Title: Xenopus tropicalis Calreticulin (calr) [Q6NVT6]

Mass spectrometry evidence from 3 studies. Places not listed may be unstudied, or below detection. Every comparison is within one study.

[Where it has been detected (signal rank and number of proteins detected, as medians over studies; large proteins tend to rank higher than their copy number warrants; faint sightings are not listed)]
embryo  no. 140 of 1900 (1 study)
toe tip  no. 180 of 2300 (1 study)
back skin  no. 180 of 2100 (1 study)
toe tip with claw  no. 190 of 2100 (1 study)

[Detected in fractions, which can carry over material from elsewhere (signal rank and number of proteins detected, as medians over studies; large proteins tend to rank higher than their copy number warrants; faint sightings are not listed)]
skin, stratum corneum  no. 200 of 1200 (1 study)